**gcvPB, Probable glycine dehydrogenase (decarboxylating) subunit 2, Bacillus subtilis**

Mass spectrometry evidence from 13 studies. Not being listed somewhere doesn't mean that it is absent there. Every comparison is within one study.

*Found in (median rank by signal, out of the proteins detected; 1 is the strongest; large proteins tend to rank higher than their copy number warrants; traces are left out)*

* pellicle biofilm | #390 of 2500 (1 study)
* spores | #430 of 1500 (2 studies, 330 to 520)
* spores and germinating cells | #770 of 1500 (1 study)
* cultured cells | #900 of 1700 (8 studies, middle half 510 to 1100)

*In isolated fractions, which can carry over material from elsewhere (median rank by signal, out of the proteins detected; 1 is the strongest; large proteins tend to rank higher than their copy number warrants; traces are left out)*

* cultured cells, culture medium | #31 of 120 (1 study)

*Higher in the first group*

* Bacillus subtilis PY79 wild-type cells | 3% ethanol (60 min) vs untreated | 5× (n=3)
* Bacillus subtilis PY79 cells with clean deletion of rsbRA-rsbS and all other stressosome components | 3% ethanol (60 min) vs untreated, in stressosome deletion strain | 2× (n=3)
* Bacillus subtilis PY79 cells with stop codons in rsbRA and rsbS and deletion of other stressosome components | 3% ethanol (60 min) vs untreated, in rsbRA/rsbS stop-codon strain | 2× (n=3)
* Bacillus subtilis cultures grown in LB medium at 37 °C | 60 min at 54 °C vs before heat shock, wild type | 2.1× (n=3)
* Bacillus subtilis 168 cells grown in LB | transition phase vs late exponential phase, wild type | 5.7× (n=4)
* Bacillus subtilis 168 cells grown in LB | transition phase vs late exponential phase, ymcA deletion | 4.8× (n=4)
* Bacillus subtilis 168 cells grown in LB | transition phase vs late exponential phase, (p)ppGpp0 mutant | 2.5× (n=4)

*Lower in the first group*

* Bacillus subtilis cultures grown in LB medium at 37 °C | 60 min at 54 °C vs before heat shock, ymcA deletion | 1.9× (n=3)